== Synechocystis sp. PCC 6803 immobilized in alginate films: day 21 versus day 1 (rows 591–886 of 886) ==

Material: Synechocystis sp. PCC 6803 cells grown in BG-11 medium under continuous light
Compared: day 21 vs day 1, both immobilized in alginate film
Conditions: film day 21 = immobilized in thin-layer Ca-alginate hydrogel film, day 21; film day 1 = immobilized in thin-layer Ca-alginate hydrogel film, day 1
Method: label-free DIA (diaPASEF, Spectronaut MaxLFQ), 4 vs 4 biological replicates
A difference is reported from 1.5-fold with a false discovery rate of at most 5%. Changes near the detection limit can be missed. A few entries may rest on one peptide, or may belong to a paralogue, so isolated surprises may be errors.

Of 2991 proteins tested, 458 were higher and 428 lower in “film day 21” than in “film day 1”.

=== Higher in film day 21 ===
Gene name	Protein name	Fold change	q
sll1461	Sll1461 protein	1.7×	0.002
sll0163	Uncharacterized WD repeat-containing protein sll0163	1.7×	2e-05
slr0897	Endoglucanase	1.7×	0.0005
sll1496	Mannose-1-phosphate guanyltransferase	1.7×	3e-05
slr0681	Slr0681 protein	1.7×	0.005
slr1134	Slr1134 protein	1.7×	0.007
ssr0693	Ssr0693 protein	1.7×	0.001
ssb	Single-stranded DNA-binding protein 1	1.7×	0.0002
slr0822	Cation-transporting ATPase E1-E2 ATPase	1.7×	0.0002
ackA	Acetate kinase	1.7×	2e-05
slr1789	Slr1789 protein	1.7×	0.007
psaA	Photosystem I P700 chlorophyll a apoprotein A1	1.7×	0.005
fraH	Heterocyst to vegetative cell connection protein	1.7×	0.001
slr0680	Slr0680 protein	1.7×	0.02
bfrA	Bacterial ferritin	1.7×	5e-05
sll0243	Sll0243 protein	1.7×	0.0003
sll1541	Apocarotenoid-15,15'-oxygenase	1.7×	0.0001
slr1776	High affinity sulfate transporter	1.7×	0.0001
sll0982	Uncharacterized thylakoid-associated protein sll0982	1.7×	2e-05
slr0196	Slr0196 protein	1.7×	0.02
sps	sucrose-phosphate synthase	1.7×	6e-05
slr0038	Slr0038 protein	1.7×	0.002
slr0249	Slr0249 protein	1.7×	0.005
gst	Glutathione S-transferase	1.7×	0.002
sll1886	Sll1886 protein	1.7×	0.004
slr0356	Slr0356 protein	1.7×	0.006
sll0023	Sll0023 protein	1.7×	0.0001
sll1080	Sll1080 protein	1.7×	0.006
slr1128	Uncharacterized protein slr1128	1.7×	3e-05
icfA	carbonic anhydrase	1.7×	9e-05
sll7086	Uncharacterized protein	1.7×	0.003
ssr1562	Ssr1562 protein	1.7×	0.005
sll0625	Sll0625 protein	1.7×	0.004
slr1378	Slr1378 protein	1.7×	0.0004
slr0784	Slr0784 protein	1.7×	0.009
sll0525	Sll0525 protein	1.7×	0.006
slr1087	Slr1087 protein	1.7×	7e-05
slr0598	Slr0598 protein	1.7×	0.003
slr0962	Slr0962 protein	1.7×	9e-05
slr0588	Slr0588 protein	1.7×	0.01
sll1924	Sll1924 protein	1.6×	0.002
ssr1951	Ssr1951 protein	1.6×	0.01
sll1107	Sll1107 protein	1.6×	0.05
slr0207	gluconokinase	1.6×	5e-05
hik34	Sensor histidine kinase Hik34	1.6×	0.01
cas2-2	CRISPR-associated endoribonuclease Cas2 2	1.6×	0.01
slr2008	Slr2008 protein	1.6×	0.003
sll0586	Sll0586 protein	1.6×	7e-05
slr1117	Slr1117 protein	1.6×	0.0005
opcA	Putative OxPP cycle protein OpcA	1.6×	2e-05
nnr	Bifunctional NAD(P)H-hydrate repair enzyme Nnr	1.6×	3e-05
pilJ	PilJ protein	1.6×	7e-05
slr1759	Circadian input-output histidine kinase CikA	1.6×	0.005
hypA	Hydrogenase maturation factor HypA	1.6×	0.003
phaA	Acetyl-CoA acetyltransferase	1.6×	5e-05
slr1712	Slr1712 protein	1.6×	0.0006
ilvB	Acetolactate synthase	1.6×	2e-05
sll1939	Sll1939 protein	1.6×	0.0006
slr0455	Slr0455 protein	1.6×	4e-05
slr5051	Phosphomannomutase	1.6×	7e-05
slr0688	Slr0688 protein	1.6×	0.0003
slr1293	Slr1293 protein	1.6×	0.04
sll0688	Sll0688 protein	1.6×	0.007
plsY	Glycerol-3-phosphate acyltransferase	1.6×	0.02
sll1671	Sll1671 protein	1.6×	0.03
slr1908	Slr1908 protein	1.6×	0.002
sll1162	Sll1162 protein	1.6×	0.004
slr5078	Slr5078 protein	1.6×	0.0003
sll0614	Sll0614 protein	1.6×	0.001
sll1186	Sll1186 protein	1.6×	0.0002
sll0528	Putative zinc metalloprotease sll0528	1.6×	0.0004
sll1571	Sll1571 protein	1.6×	0.0002
slr1926	Slr1926 protein	1.6×	0.02
sll1697	Thylakoid-associated protein sll1697	1.6×	0.003
slr0619	Slr0619 protein	1.6×	3e-05
slr1809	Slr1809 protein	1.6×	0.0006
sll0173	Virginiamycin B lyase	1.6×	0.0003
slr1541	Slr1541 protein	1.6×	0.0002
slr1658	Slr1658 protein	1.6×	0.0005
slr0610	Slr0610 protein	1.6×	0.004
sll1837	Sll1837 protein	1.6×	8e-05
slr0049	Carboxyaminopropylagmatine dehydrogenase	1.6×	0.0001
sll1296	histidine kinase	1.6×	4e-05
slr2038	Slr2038 protein	1.6×	0.02
sll1374	Uncharacterized symporter sll1374	1.6×	0.0008
galE	UDP-glucose 4-epimerase	1.6×	0.0006
slr0605	Slr0605 protein	1.6×	4e-05
sll0267	Sll0267 protein	1.6×	7e-05
slr1290	Uncharacterized protein slr1290	1.6×	0.001
slr6047	Slr6047 protein	1.6×	5e-05
slr0729	Thylakoid-associated protein slr0729	1.6×	0.004
slr0144	Slr0144 protein	1.6×	0.01
ssr6048	Ssr6048 protein	1.6×	0.002
mrgA	Protein MrgA	1.6×	0.007
sll0658	Sll0658 protein	1.6×	0.004
cscK	Fructokinase	1.6×	0.0004
lnt	Apolipoprotein N-acyltransferase	1.6×	0.0007
sll1717	Sll1717 protein	1.6×	0.03
pgsA	CDP-diacylglycerol--glycerol-3-phosphate 3-phosphatidyltransferase	1.6×	0.01
slr1223	Epimerase family protein slr1223	1.6×	0.0001
slr0058	Slr0058 protein	1.6×	0.0003
sll0372	Sll0372 protein	1.6×	0.02
sll8017	Uncharacterized protein	1.6×	0.03
slr0431	Slr0431 protein	1.6×	0.004
slr1724	Slr1724 protein	1.6×	0.0008
slr1592	Uncharacterized RNA pseudouridine synthase slr1592	1.6×	0.03
ssr3341	Ssr3341 protein	1.6×	0.001
slr7041	Slr7041 protein	1.6×	0.008
sll7034	Sll7034 protein	1.6×	0.02
ssl8028	Ssl8028 protein	1.6×	0.02
nrdR	Transcriptional repressor NrdR	1.6×	0.0008
slr2101	Slr2101 protein	1.6×	0.03
sll0471	Sll0471 protein	1.6×	0.004
slr1534	Putative carboxypeptidase slr1534	1.6×	0.0001
slr1920	Slr1920 protein	1.6×	0.01
slr1944	Slr1944 protein	1.6×	9e-05
frmA	S-(hydroxymethyl)glutathione dehydrogenase	1.6×	0.0007
sll0855	Sll0855 protein	1.5×	0.0005
slr1203	Slr1203 protein	1.5×	0.0008
sll0766	UPF0758 protein sll0766	1.5×	0.0005
sll1254	UPF0053 protein sll1254	1.5×	4e-05
sll1762	Sll1762 protein	1.5×	0.001
slr0941	Slr0941 protein	1.5×	0.0007
slr1167	Uncharacterized oxidoreductase slr1167	1.5×	0.004
slr0606	Slr0606 protein	1.5×	0.002
slr1603	Slr1603 protein	1.5×	0.006
sll1220	Potential NAD-reducing hydrogenase subunit	1.5×	0.001
sll0108	Putative ammonium transporter sll0108	1.5×	0.003
slr1050	Dolichyl-phosphate-mannose--protein mannosyltransferase	1.5×	0.004
sll1365	Sll1365 protein	1.5×	0.0001
sll0354	Sll0354 protein	1.5×	0.05
sll0301	Sll0301 protein	1.5×	0.003
sll1921	Sll1921 protein	1.5×	0.004
lacF	Lactose transport system permease protein LacF	1.5×	0.001
slr0211	Slr0211 protein	1.5×	0.003
ribH	6,7-dimethyl-8-ribityllumazine synthase	1.5×	0.0003
sll1682	Alanine dehydrogenase	1.5×	0.0003
slr6051	Slr6051 protein	1.5×	0.0009
slr1946	Slr1946 protein	1.5×	0.0006
upp	Uracil phosphoribosyltransferase	1.5×	0.003
pbp	Penicillin-binding protein 4	1.5×	0.0003
ssr1768	Ssr1768 protein	1.5×	0.02
slr8022	Slr8022 protein	1.5×	0.002
slr0942	Aldo/keto reductase slr0942	1.5×	0.0002
hoxF	Hydrogenase subunit	1.5×	0.01
slr1963	Orange carotenoid-binding protein	1.5×	0.001
fbp	Fructose-1,6-bisphosphatase class 1	1.5×	0.0001
sll0185	Sll0185 protein	1.5×	0.0006
slr2060	Slr2060 protein	1.5×	0.001
sll1225	Sll1225 protein	1.5×	0.002
slr1813	Slr1813 protein	1.5×	0.01
slr1617	Slr1617 protein	1.5×	6e-05
sll0482	Sll0482 protein	1.5×	0.0003
slr1968	Slr1968 protein	1.5×	0.0001
slr1338	Slr1338 protein	1.5×	0.0007
slr0438	Slr0438 protein	1.5×	0.02
xthA	Exodeoxyribonuclease III	1.5×	0.0001
sll0759	ABC transporter	1.5×	4e-05
slr0992	Putative tRNA (cytidine(34)-2'-O)-methyltransferase	1.5×	0.005
sll5034	Sll5034 protein	1.5×	0.0002
sll7078	WYL domain-containing protein	1.5×	0.0002
sll1293	Sll1293 protein	1.5×	0.002
sll1054	Sll1054 protein	1.5×	0.0001

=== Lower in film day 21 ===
Gene	Protein name	Fold change	q
slr1243	Slr1243 protein	1.7×	9e-05
slr1717	Uncharacterized protein slr1717	1.7×	2e-05
sll0225	Sll0225 protein	1.7×	0.02
queE	7-carboxy-7-deazaguanine synthase	1.7×	0.003
ispH	4-hydroxy-3-methylbut-2-enyl diphosphate reductase	1.7×	6e-05
sll0912	ABC transporter	1.7×	3e-05
sll0564	Sll0564 protein	1.7×	0.003
sll0496	Sll0496 protein	1.7×	0.002
slr1251	Peptidyl-prolyl cis-trans isomerase slr1251	1.7×	0.0002
slr0755	Slr0755 protein	1.7×	0.0006
slr0609	47 kD protein	1.7×	0.0003
murE	UDP-N-acetylmuramoyl-L-alanyl-D-glutamate--2,6-diaminopimelate ligase	1.7×	2e-05
pyk2	Pyruvate kinase 2	1.7×	2e-05
slr1799	Slr1799 protein	1.7×	0.0006
slr1885	bis(5'-nucleosyl)-tetraphosphatase (symmetrical)	1.7×	0.01
slr6095	site-specific DNA-methyltransferase (adenine-specific)	1.7×	8e-05
rpoC1	DNA-directed RNA polymerase subunit gamma	1.7×	4e-05
bchB	Protochlorophillide reductase 57 kD subunit	1.7×	0.005
rne	Ribonuclease E	1.7×	2e-05
slr1474	Slr1474 protein	1.7×	0.003
moaC/mobA	Molybdenum cofactor biosynthesis bifunctional protein	1.7×	0.003
dapL	LL-diaminopimelate aminotransferase	1.7×	3e-05
rpsU	Small ribosomal subunit protein bS21	1.6×	4e-05
crtX	Zeaxanthin glucosyl transferase	1.6×	0.0005
bioU	(S)-8-amino-7-oxononanoate synthase BioU	1.6×	0.002
rsmB	Probable ribosomal RNA small subunit methyltransferase B	1.6×	0.002
ccsB	Cytochrome c biogenesis protein CcsB	1.6×	0.003
hemB	Delta-aminolevulinic acid dehydratase	1.6×	9e-05
slr1956	Slr1956 protein	1.6×	0.04
rfbB	UDP-glucuronate decarboxylase	1.6×	0.0001
cmpR	HTH-type transcriptional activator CmpR	1.6×	0.002
rpoB	DNA-directed RNA polymerase subunit beta	1.6×	4e-05
sll1459	Putative 5'-nucleotidase alr3139	1.6×	0.003
nirA	Ferredoxin--nitrite reductase	1.6×	0.0004
slr0270	Uncharacterized protein slr0270	1.6×	0.05
nadA	Quinolinate synthase	1.6×	0.002
ghaB	Guanidine hydrolase-activating protein B	1.6×	0.005
slr0338	Slr0338 protein	1.6×	8e-05
dnaJ	DnaJ protein	1.6×	0.007
ssr0657	Ssr0657 protein	1.6×	0.01
tig	Trigger factor	1.6×	2e-05
slr1900	Slr1900 protein	1.6×	0.0003
futA1	Iron uptake protein A1	1.6×	0.007
lepA	Elongation factor 4	1.6×	3e-05
slr1863	Slr1863 protein	1.6×	0.009
slr0251	ABC transporter	1.6×	0.0005
dnaJ2	Chaperone protein DnaJ 2	1.6×	0.0005
sll1882	Sll1882 protein	1.6×	0.01
sll0777	Sll0777 protein	1.6×	0.02
slr0111	Slr0111 protein	1.6×	4e-05
hemE	Uroporphyrinogen decarboxylase	1.6×	6e-05
sll1318	Sll1318 protein	1.6×	0.004
sll0672	Cation-transporting ATPase E1-E2 ATPase	1.6×	8e-05
slr2115	Slr2115 protein	1.6×	0.008
nusA	Transcription termination/antitermination protein NusA	1.6×	2e-05
iutA	Ferric aerobactin receptor	1.6×	0.03
kpsM	Polysialic acid transport protein KpsM	1.6×	0.04
slr0630	Slr0630 protein	1.6×	0.002
slr0923	Probable small ribosomal subunit protein cS23	1.6×	0.0004
slr1864	Slr1864 protein	1.6×	0.03
valS	Valine--tRNA ligase	1.6×	0.0001
gspD	General secretion pathway protein D	1.6×	0.001
slr1705	Probable aspartoacylase	1.6×	0.02
ycf21	Ycf21 gene product	1.6×	0.02
rplC	Large ribosomal subunit protein uL3	1.6×	3e-05
sll0871	Sll0871 protein	1.6×	0.01
smc	Chromosome partition protein Smc	1.6×	0.0003
ssl1533	Ssl1533 protein	1.6×	0.001
slr1501	Slr1501 protein	1.6×	0.004
slr1736	Homogentisate phytyltransferase	1.6×	0.03
gmhA	Phosphoheptose isomerase	1.6×	0.005
slr1816	Slr1816 protein	1.6×	9e-05
gltD	NADH-glutamate synthase small subunit	1.6×	0.0007
msrA2	Peptide methionine sulfoxide reductase MsrA 2	1.6×	0.002
pqqE	Protease	1.6×	9e-05
sll1037	Sll1037 protein	1.6×	0.02
ssl3044	Hydrogenase component	1.6×	0.0005
slr0061	Slr0061 protein	1.6×	0.05
sll1131	Sll1131 protein	1.6×	0.02
slr1053	Slr1053 protein	1.6×	0.0005
sll1686	Sll1686 protein	1.6×	0.01
ureE	Urease accessory protein UreE	1.6×	0.001
slr2141	Methylenetetrahydrofolate reductase	1.6×	0.0002
slr1019	Uncharacterized isomerase slr1019	1.6×	0.007
ssr3122	Uncharacterized protein ssr3122	1.6×	0.0004
sll1258	Sll1258 protein	1.6×	0.0004
murF	UDP-N-acetylmuramoyl-tripeptide--D-alanyl-D-alanine ligase	1.6×	0.0007
sll0910	Sll0910 protein	1.6×	0.001
rpmC	Large ribosomal subunit protein uL29	1.6×	0.003
slr6097	Type I site-specific deoxyribonuclease	1.6×	0.0009
lipA1	Lipoyl synthase 1	1.5×	0.0001
slr1796	Thylakoid membrane protein slr1796	1.5×	4e-05
sll5026	Sll5026 protein	1.5×	0.004
slr1276	Slr1276 protein	1.5×	0.0007
sll0088	Sll0088 protein	1.5×	0.0007
murQ	N-acetylmuramic acid 6-phosphate etherase	1.5×	0.0006
ETR1	histidine kinase	1.5×	0.01
hypB	Hydrogenase maturation factor HypB	1.5×	0.01
rpoC2	DNA-directed RNA polymerase subunit beta'	1.5×	3e-05
sll1764	Sll1764 protein	1.5×	0.007
rplT	Large ribosomal subunit protein bL20	1.5×	0.009
rpsP	Small ribosomal subunit protein bS16	1.5×	0.02
slr0303	Slr0303 protein	1.5×	0.003
sll0547	Sll0547 protein	1.5×	0.001
infC	Translation initiation factor IF-3	1.5×	0.0001
sll0284	Sll0284 protein	1.5×	0.005
dxr	1-deoxy-D-xylulose 5-phosphate reductoisomerase	1.5×	4e-05
cobW	CobW protein	1.5×	2e-05
rplE	Large ribosomal subunit protein uL5	1.5×	0.004
zam	Acetazolamide conferring resistance protein zam	1.5×	9e-05
pdxA	4-hydroxythreonine-4-phosphate dehydrogenase	1.5×	0.0002
sll1547	Putative pre-16S rRNA nuclease	1.5×	0.005
slr1303	Slr1303 protein	1.5×	0.02
slr0019	Slr0019 protein	1.5×	0.02
slr1557	Slr1557 protein	1.5×	0.0001
spkE	Serine/threonine-protein kinase-like protein E	1.5×	0.006
panC/cmk	Bifunctional pantoate ligase/cytidylate kinase	1.5×	0.0003
gyrA	DNA gyrase subunit A	1.5×	4e-05
sat	Sulfate adenylyltransferase	1.5×	0.001
crtE	dimethylallyltranstransferase	1.5×	0.0003
slr5071	HTH cro/C1-type domain-containing protein	1.5×	0.02
sll0209	Long-chain acyl-[acyl-carrier-protein] reductase	1.5×	0.0005
ftsW	Probable peptidoglycan glycosyltransferase FtsW	1.5×	0.0008
sll0804	Sll0804 protein	1.5×	0.0007
rpsH	Small ribosomal subunit protein uS8	1.5×	0.0005
slr1846	Uncharacterized monothiol glutaredoxin ycf64-like	1.5×	0.008
dapF	Diaminopimelate epimerase	1.5×	0.0001
slr5093	Slr5093 protein	1.5×	0.02
sll0024	Sll0024 protein	1.5×	0.01
slr7026	Uncharacterized protein	1.5×	0.005
parC	DNA topoisomerase 4 subunit A	1.5×	0.0004
sll0615	GDT1-like protein sll0615	1.5×	0.008
slr0110	Slr0110 protein	1.5×	0.0002